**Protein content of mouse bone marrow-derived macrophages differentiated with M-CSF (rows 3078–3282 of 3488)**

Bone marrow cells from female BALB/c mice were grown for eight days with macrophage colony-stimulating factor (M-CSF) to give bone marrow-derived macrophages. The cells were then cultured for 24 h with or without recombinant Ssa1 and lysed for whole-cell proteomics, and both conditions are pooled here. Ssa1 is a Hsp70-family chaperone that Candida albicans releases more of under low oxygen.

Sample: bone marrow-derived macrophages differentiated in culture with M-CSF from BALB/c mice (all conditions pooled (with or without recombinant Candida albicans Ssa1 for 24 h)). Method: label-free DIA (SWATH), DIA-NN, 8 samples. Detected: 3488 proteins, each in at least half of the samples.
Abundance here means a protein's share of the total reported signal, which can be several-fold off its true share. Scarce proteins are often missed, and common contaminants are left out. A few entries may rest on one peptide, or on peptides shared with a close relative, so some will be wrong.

| gene name | share (ppm) | detected in |
| --- | --- | --- |
| Ca13 | 25 | 6/8 |
| Fkbp1b | 25 | 6/8 |
| Hars2 | 24 | 6/8 |
| Shmt1 | 24 | 6/8 |
| Cd274 | 24 | 5/8 |
| Rpl37 | 24 | 6/8 |
| Elob | 24 | 5/8 |
| Dap3 | 24 | 6/8 |
| Dhdh | 24 | 6/8 |
| Tmem245 | 24 | 8/8 |
| Lsm14a | 24 | 5/8 |
| Cnot9 | 24 | 8/8 |
| Fkbp5 | 24 | 7/8 |
| Flrt2 | 24 | 5/8 |
| Tecpr1 | 24 | 5/8 |
| Fyn | 24 | 5/8 |
| Lrrfip2 | 24 | 6/8 |
| Mre11 | 24 | 6/8 |
| Nmd3 | 24 | 7/8 |
| Fgd3 | 24 | 5/8 |
| Unc45a | 24 | 6/8 |
| Luc7l3 | 23 | 6/8 |
| Xaf1 | 23 | 5/8 |
| Thoc2 | 23 | 5/8 |
| Map2k4 | 23 | 6/8 |
| Prkra | 23 | 8/8 |
| Polr2g | 23 | 6/8 |
| Lancl2 | 23 | 6/8 |
| Clpx | 23 | 6/8 |
| Mark2 | 23 | 6/8 |
| Exosc5 | 23 | 6/8 |
| Slc17a5 | 23 | 8/8 |
| Gatad2b | 23 | 8/8 |
| Rras2 | 23 | 8/8 |
| Tbc1d2b | 23 | 5/8 |
| Poldip3 | 23 | 7/8 |
| Glipr2 | 23 | 6/8 |
| Hacd3 | 23 | 7/8 |
| Trappc2l | 23 | 7/8 |
| Rdh13 | 23 | 8/8 |
| Rsrc2 | 23 | 6/8 |
| Mrpl28 | 23 | 4/8 |
| Ldah | 23 | 8/8 |
| Abcc3 | 23 | 6/8 |
| Anks1a | 23 | 7/8 |
| Plcb3 | 22 | 5/8 |
| Dock7 | 22 | 6/8 |
| Phf11 | 22 | 5/8 |
| Smad2 | 22 | 7/8 |
| D2hgdh | 22 | 5/8 |
| Ncbp1 | 22 | 7/8 |
| Adam17 | 22 | 6/8 |
| Bag3 | 22 | 8/8 |
| D17h6s53e | 22 | 6/8 |
| Igsf6 | 22 | 8/8 |
| Polr2f | 22 | 6/8 |
| Ppp1r12c | 22 | 8/8 |
| Atxn2 | 22 | 7/8 |
| Papss1 | 22 | 5/8 |
| Ube4a | 22 | 6/8 |
| Usp24 | 22 | 5/8 |
| Papss2 | 22 | 5/8 |
| Rrp9 | 22 | 6/8 |
| Sash3 | 22 | 6/8 |
| Htt | 22 | 7/8 |
| Atp2c1 | 22 | 5/8 |
| Eef1akmt1 | 22 | 4/8 |
| Glb1l | 22 | 7/8 |
| Tktl2 | 22 | 6/8 |
| Ppp6r3 | 22 | 5/8 |
| Nudt14 | 22 | 5/8 |
| Ndufv3 | 21 | 8/8 |
| Mia2 | 21 | 5/8 |
| Itch | 21 | 6/8 |
| Prmt5 | 21 | 6/8 |
| Mt2 | 21 | 8/8 |
| Ppil2 | 21 | 8/8 |
| Abhd5 | 21 | 5/8 |
| Nme4 | 21 | 5/8 |
| Ctps1 | 21 | 6/8 |
| Nubp1 | 21 | 5/8 |
| Hspa14 | 21 | 5/8 |
| Pitpnb | 21 | 6/8 |
| Tm9sf2 | 21 | 8/8 |
| Armc6 | 21 | 5/8 |
| Tbc1d8b | 21 | 7/8 |
| Riok3 | 21 | 4/8 |
| Eif2b4 | 21 | 6/8 |
| Hmgcs1 | 21 | 4/8 |
| Hdhd5 | 21 | 4/8 |
| Xpo4 | 21 | 6/8 |
| Ddah2 | 21 | 7/8 |
| IntS13 | 21 | 6/8 |
| Snx29 | 21 | 5/8 |
| Pdpk1 | 20 | 7/8 |
| Plxdc1 | 20 | 6/8 |
| Ptpn2 | 20 | 4/8 |
| Chchd7 | 20 | 6/8 |
| Pdcd2 | 20 | 6/8 |
| Pak1ip1 | 20 | 4/8 |
| Cbx5 | 20 | 7/8 |
| Sdc1 | 20 | 5/8 |
| Eml4 | 20 | 7/8 |
| Ints11 | 20 | 6/8 |
| Mgat1 | 20 | 5/8 |
| Frg1 | 20 | 5/8 |
| Arid3a | 20 | 6/8 |
| Poglut1 | 20 | 5/8 |
| Rrp1 | 20 | 4/8 |
| Cog6 | 20 | 4/8 |
| Ubap2 | 20 | 6/8 |
| Zc2hc1a | 20 | 8/8 |
| Prps2 | 20 | 6/8 |
| Dhps | 20 | 5/8 |
| Hfe | 20 | 8/8 |
| Ubac1 | 20 | 4/8 |
| Erbin | 20 | 5/8 |
| Lztfl1 | 20 | 5/8 |
| Mtmr9 | 20 | 5/8 |
| Bri3 | 20 | 5/8 |
| Triobp | 20 | 6/8 |
| Sun1 | 19 | 6/8 |
| Fam91a1 | 19 | 5/8 |
| Mlf2 | 19 | 6/8 |
| Cdc42se2 | 19 | 5/8 |
| Ubash3b | 19 | 5/8 |
| Mrpl38 | 19 | 5/8 |
| Tkfc | 19 | 6/8 |
| Hdac3 | 19 | 6/8 |
| Ddx41 | 19 | 4/8 |
| Chlsn | 19 | 6/8 |
| Tbc1d2 | 19 | 5/8 |
| Ccdc88a | 19 | 5/8 |
| Mboat7 | 19 | 6/8 |
| Tmed1 | 19 | 8/8 |
| Psmf1 | 19 | 5/8 |
| Oxa1l | 19 | 6/8 |
| Ptpn9 | 19 | 7/8 |
| Hat1 | 19 | 6/8 |
| Mthfd2 | 19 | 4/8 |
| Mlycd | 19 | 5/8 |
| Ddx24 | 19 | 6/8 |
| Inpp1 | 19 | 6/8 |
| Ipo9 | 19 | 5/8 |
| Tnip1 | 19 | 6/8 |
| Cxcr4 | 19 | 7/8 |
| Morf4l2 | 18 | 6/8 |
| Papolb | 18 | 4/8 |
| Pdlim2 | 18 | 5/8 |
| Apaf1 | 18 | 5/8 |
| Coro2a | 18 | 6/8 |
| Osbpl3 | 18 | 5/8 |
| Cdk9 | 18 | 6/8 |
| Usf1 | 18 | 5/8 |
| Rnaset2a/Rnaset2b | 18 | 5/8 |
| Dtd2 | 18 | 5/8 |
| Prkx | 18 | 4/8 |
| Smg9 | 18 | 6/8 |
| Mrto4 | 18 | 6/8 |
| Arfgap1 | 18 | 5/8 |
| Pold2 | 18 | 5/8 |
| Zc3h18 | 18 | 6/8 |
| Mepce | 18 | 7/8 |
| Diaph2 | 18 | 6/8 |
| Avl9 | 18 | 4/8 |
| Phactr4 | 18 | 7/8 |
| Trim3 | 18 | 6/8 |
| Cdc73 | 18 | 6/8 |
| Ube2a | 18 | 4/8 |
| Col1a2 | 18 | 6/8 |
| Flot2 | 18 | 6/8 |
| Dcakd | 18 | 5/8 |
| Sem1 | 18 | 6/8 |
| Cd72 | 18 | 6/8 |
| Cul1 | 18 | 6/8 |
| Sra1 | 17 | 5/8 |
| Ppp1r11 | 17 | 7/8 |
| Rnasek | 17 | 5/8 |
| Zbtb7a | 17 | 4/8 |
| Tmem175 | 17 | 8/8 |
| Rock2 | 17 | 6/8 |
| Nmt2 | 17 | 6/8 |
| Cyb561d2 | 17 | 6/8 |
| Plaur | 17 | 5/8 |
| Cog8 | 17 | 5/8 |
| Kat7 | 17 | 8/8 |
| Vps50 | 17 | 6/8 |
| Ccdc51 | 17 | 6/8 |
| Kif13a | 17 | 8/8 |
| Rtp4 | 17 | 5/8 |
| Rnf31 | 17 | 4/8 |
| Pip4k2b | 17 | 5/8 |
| Tspan31 | 17 | 7/8 |
| Nufip2 | 17 | 6/8 |
| Abcb7 | 17 | 6/8 |
| Dlgap4 | 17 | 5/8 |
| Tbce | 17 | 4/8 |
| Sowahc | 17 | 6/8 |
| Fam20b | 17 | 5/8 |
| Pik3cd | 16 | 6/8 |
| Brcc3 | 16 | 6/8 |
| Frmd8 | 16 | 6/8 |
| Ikbke | 16 | 4/8 |
| Cul2 | 16 | 7/8 |
| Tsc22d4 | 16 | 5/8 |